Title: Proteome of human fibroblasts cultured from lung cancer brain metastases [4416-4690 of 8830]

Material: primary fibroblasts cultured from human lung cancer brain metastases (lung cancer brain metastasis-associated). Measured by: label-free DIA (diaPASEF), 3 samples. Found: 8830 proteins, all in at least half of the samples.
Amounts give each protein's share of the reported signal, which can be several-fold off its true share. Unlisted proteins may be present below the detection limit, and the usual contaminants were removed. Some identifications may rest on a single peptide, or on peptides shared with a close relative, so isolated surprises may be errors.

CDK11B (Cyclin-dependent kinase 11B): 23 ppm; BAK1 (Bcl-2 homologous antagonist/killer): 23 ppm; SLC46A1 (Proton-coupled folate transporter): 23 ppm; TMEM135 (Transmembrane protein 135): 23 ppm; RPRD2 (Regulation of nuclear pre-mRNA domain-containing protein 2): 23 ppm; SLC15A4 (Solute carrier family 15 member 4): 23 ppm; TMEM63B (Mechanosensitive cation channel TMEM63B): 23 ppm; ARID5B (AT-rich interactive domain-containing protein 5B): 23 ppm; KIF7 (Kinesin-like protein KIF7): 23 ppm; ATE1 (Arginyl-tRNA--protein transferase 1): 23 ppm; SUN3 (SUN domain-containing protein 3): 23 ppm; FIP1L1 (Pre-mRNA 3'-end-processing factor FIP1): 23 ppm; LRRC8A (Volume-regulated anion channel subunit LRRC8A): 23 ppm; IMP3 (U3 small nucleolar ribonucleoprotein protein IMP3): 23 ppm; NOB1 (RNA-binding protein NOB1): 23 ppm; NINL (Ninein-like protein): 23 ppm; FLCN (Folliculin): 23 ppm; WDR3 (WD repeat-containing protein 3): 23 ppm; TARS3 (Threonine--tRNA ligase 2, cytoplasmic): 23 ppm; STX16 (Syntaxin-16): 23 ppm; MRPL3 (Large ribosomal subunit protein uL3m): 23 ppm; COX8A (Cytochrome c oxidase subunit 8A, mitochondrial): 23 ppm.
SSH3 (Protein phosphatase Slingshot homolog 3): 23 ppm; SURF6 (Surfeit locus protein 6): 23 ppm; DHX16 (Pre-mRNA-splicing factor ATP-dependent RNA helicase DHX16): 23 ppm; MED29 (Mediator of RNA polymerase II transcription subunit 29): 23 ppm; PPP2R5B (Serine/threonine-protein phosphatase 2A 56 kDa regulatory subunit beta isoform): 23 ppm; GPRC5A (Retinoic acid-induced protein 3): 23 ppm; C19orf25 (UPF0449 protein C19orf25): 23 ppm; DCAF1 (DDB1- and CUL4-associated factor 1): 23 ppm; NUDT2 (Bis(5'-nucleosyl)-tetraphosphatase [asymmetrical]): 23 ppm; TMOD1 (Tropomodulin-1): 23 ppm; BMP2K (BMP-2-inducible protein kinase): 23 ppm; MRPL55 (Large ribosomal subunit protein mL55): 23 ppm; CAMSAP2 (Calmodulin-regulated spectrin-associated protein 2): 23 ppm; IQGAP2 (Ras GTPase-activating-like protein IQGAP2): 23 ppm; THADA (tRNA (32-2'-O)-methyltransferase regulator THADA): 23 ppm; TMA7 (Translation machinery-associated protein 7): 23 ppm; TMUB1 (Transmembrane and ubiquitin-like domain-containing protein 1): 23 ppm; LYST (Lysosomal-trafficking regulator): 23 ppm; TGFB2 (Transforming growth factor beta-2 proprotein): 23 ppm; FUNDC2 (FUN14 domain-containing protein 2): 23 ppm; TGM2 (Protein-glutamine gamma-glutamyltransferase 2): 23 ppm; CHPF (Chondroitin sulfate synthase 2): 23 ppm.
QSOX2 (Sulfhydryl oxidase 2): 23 ppm; SLC39A6 (Zinc transporter ZIP6): 23 ppm; SMCHD1 (Structural maintenance of chromosomes flexible hinge domain-containing protein 1): 23 ppm; TRIM26 (Tripartite motif-containing protein 26): 23 ppm; TDRD7 (Tudor domain-containing protein 7): 23 ppm; NR2C2AP (Nuclear receptor 2C2-associated protein): 23 ppm; TTC7B (Tetratricopeptide repeat protein 7B): 23 ppm; FRY (Protein furry homolog): 23 ppm; NUFIP2 (FMR1-interacting protein NUFIP2): 23 ppm; NEFM (Neurofilament medium polypeptide): 22 ppm; RAB28 (Ras-related protein Rab-28): 22 ppm; HPF1 (Histone PARylation factor 1): 22 ppm; CPSF4 (Cleavage and polyadenylation specificity factor subunit 4): 22 ppm; L2HGDH (L-2-hydroxyglutarate dehydrogenase, mitochondrial): 22 ppm; TDRD3 (Tudor domain-containing protein 3): 22 ppm; COX7A2L (Cytochrome c oxidase subunit 7A2-like, mitochondrial): 22 ppm; C15orf40 (UPF0235 protein C15orf40): 22 ppm; ZC3H7A (Zinc finger CCCH domain-containing protein 7A): 22 ppm; PRKCI (Protein kinase C iota type): 22 ppm; ALS2 (Alsin): 22 ppm; AKAP1 (A-kinase anchor protein 1, mitochondrial): 22 ppm; RAPGEF1 (Rap guanine nucleotide exchange factor 1): 22 ppm.
PAMR1 (Inactive serine protease PAMR1): 22 ppm; SLC39A11 (Zinc transporter ZIP11): 22 ppm; ANKRD13A (Ankyrin repeat domain-containing protein 13A): 22 ppm; LARP4 (La-related protein 4): 22 ppm; UXS1 (UDP-glucuronic acid decarboxylase 1): 22 ppm; DAPK3 (Death-associated protein kinase 3): 22 ppm; TRPM4 (Transient receptor potential cation channel subfamily M member 4): 22 ppm; PAG1 (Phosphoprotein associated with glycosphingolipid-enriched microdomains 1): 22 ppm; HMGA2 (High mobility group protein HMGI-C): 22 ppm; RNF167 (E3 ubiquitin-protein ligase RNF167): 22 ppm; LDLR (Low-density lipoprotein receptor): 22 ppm; AGO2 (Protein argonaute-2): 22 ppm; URB1 (Nucleolar pre-ribosomal-associated protein 1): 22 ppm; RANBP9 (Ran-binding protein 9): 22 ppm; PTP4A2 (Protein tyrosine phosphatase type IVA 2): 22 ppm; RRP9 (U3 small nucleolar RNA-interacting protein 2): 22 ppm; NOL7 (U3 small nucleolar RNA-associated protein NOL7): 22 ppm; CASP7 (Caspase-7): 22 ppm; RFT1 (Man(5)GlcNAc(2)-PP-dolichol translocation protein RFT1): 22 ppm; SPAG7 (Sperm-associated antigen 7): 22 ppm; NECTIN3 (Nectin-3): 22 ppm; GNB1L (Guanine nucleotide-binding protein subunit beta-like protein 1): 22 ppm.
UBAP2 (Ubiquitin-associated protein 2): 22 ppm; TBL1X (F-box-like/WD repeat-containing protein TBL1X): 22 ppm; CTBS (Di-N-acetylchitobiase): 22 ppm; RGP1 (RAB6A-GEF complex partner protein 2): 22 ppm; FBXO7 (F-box only protein 7): 22 ppm; POLR2J/POLR2J3 (DNA-directed RNA polymerase II subunit RPB11-a): 22 ppm; TATDN1 (Deoxyribonuclease TATDN1): 22 ppm; C11orf98 (Uncharacterized protein C11orf98): 22 ppm; CREBBP (CREB-binding protein): 22 ppm; ZC3H4 (Zinc finger CCCH domain-containing protein 4): 22 ppm; NEMP1 (Nuclear envelope integral membrane protein 1): 22 ppm; KIAA1191 (Putative monooxygenase p33MONOX): 22 ppm; RBM15 (RNA-binding protein 15): 22 ppm; CD302 (CD302 antigen): 22 ppm; ME3 (NADP-dependent malic enzyme, mitochondrial): 22 ppm; HDAC7 (Histone deacetylase 7): 22 ppm; FBXO22 (F-box only protein 22): 22 ppm; DDX47 (Probable ATP-dependent RNA helicase DDX47): 22 ppm; CHERP (Calcium homeostasis endoplasmic reticulum protein): 22 ppm; TUBGCP4 (Gamma-tubulin complex component 4): 22 ppm; CBFB (Core-binding factor subunit beta): 22 ppm; ASB3 (Ankyrin repeat and SOCS box protein 3): 22 ppm.
CDK7 (Cyclin-dependent kinase 7): 22 ppm; TPMT (Thiopurine S-methyltransferase): 22 ppm; ANKRD28 (Serine/threonine-protein phosphatase 6 regulatory ankyrin repeat subunit A): 22 ppm; ANKRD13D (Ankyrin repeat domain-containing protein 13D): 22 ppm; CDC40 (Pre-mRNA-processing factor 17): 22 ppm; RNF40 (E3 ubiquitin-protein ligase BRE1B): 22 ppm; MAP3K15 (Mitogen-activated protein kinase kinase kinase 15): 22 ppm, found in 2 of 3; SLC2A12 (Solute carrier family 2, facilitated glucose transporter member 12): 22 ppm; SLC25A19 (Mitochondrial thiamine pyrophosphate carrier): 22 ppm; BAZ1B (Tyrosine-protein kinase BAZ1B): 22 ppm; CDK2 (Cyclin-dependent kinase 2): 22 ppm; PYROXD1 (Pyridine nucleotide-disulfide oxidoreductase domain-containing protein 1): 22 ppm; APBB1 (Amyloid beta precursor protein binding family B member 1): 22 ppm; BLOC1S6 (Biogenesis of lysosome-related organelles complex 1 subunit 6): 22 ppm; ARL15 (ADP-ribosylation factor-like protein 15): 22 ppm; MAN2A2 (Alpha-mannosidase 2x): 22 ppm; WDR47 (WD repeat-containing protein 47): 22 ppm; PRRX1 (Paired mesoderm homeobox protein 1): 22 ppm; PLEKHM1 (Pleckstrin homology domain-containing family M member 1): 22 ppm; R3HCC1 (R3H and coiled-coil domain-containing protein 1): 22 ppm; FAM120B (Constitutive coactivator of peroxisome proliferator-activated receptor gamma): 22 ppm; UQCC1 (Ubiquinol-cytochrome c reductase complex assembly factor 1): 22 ppm.
RINT1 (RAD50-interacting protein 1): 22 ppm; SRGAP1 (SLIT-ROBO Rho GTPase-activating protein 1): 22 ppm; STK10 (Serine/threonine-protein kinase 10): 22 ppm; PWP1 (Periodic tryptophan protein 1 homolog): 22 ppm; RTF1 (RNA polymerase-associated protein RTF1 homolog): 22 ppm; ARFRP1 (ADP-ribosylation factor-related protein 1): 22 ppm; CDC42EP2 (Cdc42 effector protein 2): 22 ppm; TRAPPC11 (Trafficking protein particle complex subunit 11): 22 ppm; TBPL1 (TATA box-binding protein-like 1): 22 ppm; PRXL2B (Prostamide/prostaglandin F synthase): 22 ppm; GTF2F2 (General transcription factor IIF subunit 2): 22 ppm; UBR2 (E3 ubiquitin-protein ligase UBR2): 22 ppm; RCC1L (RCC1-like G exchanging factor-like protein): 22 ppm; GCDH (Glutaryl-CoA dehydrogenase, mitochondrial): 22 ppm; RNF11 (RING finger protein 11): 22 ppm; KIF3B (Kinesin-like protein KIF3B): 22 ppm; TP53BP2 (Apoptosis-stimulating of p53 protein 2): 22 ppm; UNC93B1 (Protein unc-93 homolog B1): 22 ppm; COX7B (Cytochrome c oxidase subunit 7B, mitochondrial): 22 ppm; PSMG3 (Proteasome assembly chaperone 3): 22 ppm; CMSS1 (Protein CMSS1): 22 ppm; PRDM2 (PR domain zinc finger protein 2): 22 ppm.
BAIAP2L1 (BAR/IMD domain-containing adapter protein 2-like 1): 22 ppm; SSU72 (RNA polymerase II subunit A C-terminal domain phosphatase SSU72): 21 ppm; TBC1D22A (TBC1 domain family member 22A): 21 ppm; ASCC1 (Activating signal cointegrator 1 complex subunit 1): 21 ppm; PALS1 (Protein PALS1): 21 ppm; KDM3B (Lysine-specific demethylase 3B): 21 ppm; KLHL22 (Kelch-like protein 22): 21 ppm; TAOK2 (Serine/threonine-protein kinase TAO2): 21 ppm; IMPACT (Protein IMPACT): 21 ppm; C1orf50 (Uncharacterized protein C1orf50): 21 ppm; PHKA1 (Phosphorylase b kinase regulatory subunit alpha, skeletal muscle isoform): 21 ppm; AP4S1 (AP-4 complex subunit sigma-1): 21 ppm; SHMT1 (Serine hydroxymethyltransferase, cytosolic): 21 ppm; IREB2 (Iron-responsive element-binding protein 2): 21 ppm; BNIP3L (BCL2/adenovirus E1B 19 kDa protein-interacting protein 3-like): 21 ppm; XAB2 (Pre-mRNA-splicing factor SYF1): 21 ppm; MAP3K20 (Mitogen-activated protein kinase kinase kinase 20): 21 ppm; ZCCHC8 (Zinc finger CCHC domain-containing protein 8): 21 ppm; TNS3 (Tensin-3): 21 ppm; CUEDC2 (CUE domain-containing protein 2): 21 ppm; IRF9 (Interferon regulatory factor 9): 21 ppm; RNF214 (RING finger protein 214): 21 ppm.
TRIP13 (Pachytene checkpoint protein 2 homolog): 21 ppm; ATAT1 (Alpha-tubulin N-acetyltransferase 1): 21 ppm; FIG4 (Polyphosphoinositide phosphatase): 21 ppm; HINT3 (Adenosine 5'-monophosphoramidase HINT3): 21 ppm; UBTD2 (Ubiquitin domain-containing protein 2): 21 ppm; PIKFYVE (1-phosphatidylinositol 3-phosphate 5-kinase): 21 ppm; SANBR (SANT and BTB domain regulator of class switch recombination): 21 ppm; CLP1 (Polyribonucleotide 5'-hydroxyl-kinase Clp1): 21 ppm; AUP1 (Lipid droplet-regulating VLDL assembly factor AUP1): 21 ppm; DNPH1 (5-hydroxymethyl-dUMP N-hydrolase): 21 ppm; TIMM9 (Mitochondrial import inner membrane translocase subunit Tim9): 21 ppm; PRG4 (Proteoglycan 4): 21 ppm; UNC119B (Protein unc-119 homolog B): 21 ppm; GPR108 (Protein GPR108): 21 ppm; USE1 (Vesicle transport protein USE1): 21 ppm; FBXO44 (F-box only protein 44): 21 ppm; JAM3 (Junctional adhesion molecule C): 21 ppm; LTBP3 (Latent-transforming growth factor beta-binding protein 3): 21 ppm; CCDC92 (Coiled-coil domain-containing protein 92): 21 ppm; AGPAT2 (1-acyl-sn-glycerol-3-phosphate acyltransferase beta): 21 ppm; PLRG1 (Pleiotropic regulator 1): 21 ppm; COQ6 (Ubiquinone biosynthesis monooxygenase COQ6, mitochondrial): 21 ppm.
GPR107 (Protein GPR107): 21 ppm; TSKU (Tsukushi): 21 ppm; IRF2BP2 (Interferon regulatory factor 2-binding protein 2): 21 ppm; THUMPD1 (THUMP domain-containing protein 1): 21 ppm; CSNK1G3 (Casein kinase I isoform gamma-3): 21 ppm; GOLM2 (Protein GOLM2): 21 ppm; UBL5 (Ubiquitin-like protein 5): 21 ppm; ADGRA2 (Adhesion G protein-coupled receptor A2): 21 ppm; GALT (Galactose-1-phosphate uridylyltransferase): 21 ppm; CNOT11 (CCR4-NOT transcription complex subunit 11): 21 ppm; SAT2 (Thialysine N-epsilon-acetyltransferase): 21 ppm; FRMD6 (FERM domain-containing protein 6): 21 ppm; VTI1A (Vesicle transport through interaction with t-SNAREs homolog 1A): 21 ppm; SLC27A3 (Long-chain fatty acid transport protein 3): 21 ppm; KRIT1 (Krev interaction trapped protein 1): 21 ppm; MSRB3 (Methionine-R-sulfoxide reductase B3): 21 ppm; AP5S1 (AP-5 complex subunit sigma-1): 21 ppm; GORASP1 (Golgi reassembly-stacking protein 1): 21 ppm; SHARPIN (Sharpin): 21 ppm; KLHL9 (Kelch-like protein 9): 21 ppm; AGAP3 (Arf-GAP with GTPase, ANK repeat and PH domain-containing protein 3): 21 ppm; ARHGDIB (Rho GDP-dissociation inhibitor 2): 21 ppm.
GEMIN4 (Gem-associated protein 4): 21 ppm; TMEM132A (Transmembrane protein 132A): 21 ppm; PHF3 (PHD finger protein 3): 21 ppm; WDR33 (pre-mRNA 3' end processing protein WDR33): 21 ppm; MCRIP1 (Mapk-regulated corepressor-interacting protein 1): 21 ppm; SLC25A51 (Mitochondrial nicotinamide adenine dinucleotide transporter SLC25A51): 21 ppm; RFC5 (Replication factor C subunit 5): 21 ppm; ARAP3 (Arf-GAP with Rho-GAP domain, ANK repeat and PH domain-containing protein 3): 21 ppm; PLEKHH3 (Pleckstrin homology domain-containing family H member 3): 21 ppm; TAF5L (TAF5-like RNA polymerase II p300/CBP-associated factor-associated factor 65 kDa subunit 5L): 21 ppm; TMEM259 (Membralin): 21 ppm; RAPGEF2 (Rap guanine nucleotide exchange factor 2): 21 ppm; IRAK4 (Interleukin-1 receptor-associated kinase 4): 21 ppm; CCND1 (G1/S-specific cyclin-D1): 21 ppm; HARS2 (Histidine--tRNA ligase, mitochondrial): 21 ppm; AFG2B (ATPase family gene 2 protein homolog B): 21 ppm; MRPL17 (Large ribosomal subunit protein bL17m): 21 ppm; INPP4A (Inositol polyphosphate-4-phosphatase type I A): 21 ppm; FBXW5 (F-box/WD repeat-containing protein 5): 20 ppm; PEX6 (Peroxisomal ATPase PEX6): 20 ppm; ATG4A (Cysteine protease ATG4A): 20 ppm; PPP1R37 (Protein phosphatase 1 regulatory subunit 37): 20 ppm.
EMC9 (ER membrane protein complex subunit 9): 20 ppm; UXT (Protein UXT): 20 ppm; EXOSC2 (Exosome complex component RRP4): 20 ppm; HDAC6 (Protein deacetylase HDAC6): 20 ppm; WBP11 (WW domain-binding protein 11): 20 ppm; MTA1 (Metastasis-associated protein MTA1): 20 ppm; CD2BP2 (CD2 antigen cytoplasmic tail-binding protein 2): 20 ppm; SCAF1 (Splicing factor, arginine/serine-rich 19): 20 ppm; SNX29 (Sorting nexin-29): 20 ppm; THNSL1 (Threonine synthase-like 1): 20 ppm; SMURF2 (E3 ubiquitin-protein ligase SMURF2): 20 ppm; DVL2 (Segment polarity protein dishevelled homolog DVL-2): 20 ppm; SLC23A2 (Solute carrier family 23 member 2): 20 ppm; GPT2 (Alanine aminotransferase 2): 20 ppm; BMS1 (Ribosome biogenesis protein BMS1 homolog): 20 ppm; ABCC4 (ATP-binding cassette sub-family C member 4): 20 ppm; NAB2 (NGFI-A-binding protein 2): 20 ppm; DTX3L (E3 ubiquitin-protein ligase DTX3L): 20 ppm; RAB24 (Ras-related protein Rab-24): 20 ppm; PRCC (Proline-rich protein PRCC): 20 ppm; ACAD8 (Isobutyryl-CoA dehydrogenase, mitochondrial): 20 ppm; CHST14 (Carbohydrate sulfotransferase 14): 20 ppm.
VRK1 (Serine/threonine-protein kinase VRK1): 20 ppm; DIDO1 (Death-inducer obliterator 1): 20 ppm; POGLUT2 (Protein O-glucosyltransferase 2): 20 ppm; PAFAH2 (Platelet-activating factor acetylhydrolase 2, cytoplasmic): 20 ppm; GPSM1 (G-protein-signaling modulator 1): 20 ppm; NWD2 (NACHT and WD repeat domain-containing protein 2): 20 ppm; MIX23 (Protein MIX23): 20 ppm; LDAF1 (Lipid droplet assembly factor 1): 20 ppm; EXOSC8 (Exosome complex component RRP43): 20 ppm; ELP3 (Elongator complex protein 3): 20 ppm; TRAPPC2/TRAPPC2B (Trafficking protein particle complex subunit 2): 20 ppm.